**Rattus norvegicus Cyp2u1 Cytochrome P450 2U1**

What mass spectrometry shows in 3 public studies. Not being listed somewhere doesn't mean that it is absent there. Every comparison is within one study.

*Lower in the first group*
spontaneously hypertensive vs normotensive Wistar Kyoto rats at 30 weeks — cerebral arteries of spontaneously hypertensive rats vs cerebral arteries of Wistar Kyoto rats — 1.9x (n=4)
7-day myotubes vs undifferentiated myoblasts — membrane-enriched fraction of rat L6 myoblast cell line differentiated into myotubes — 1.4x (n=3)
3D spheroid culture vs 2D monolayer culture — primary cells from DMBA-induced mammary tumours of female Wistar rats, expanded in culture — quantified only in 2D monolayer (n=5)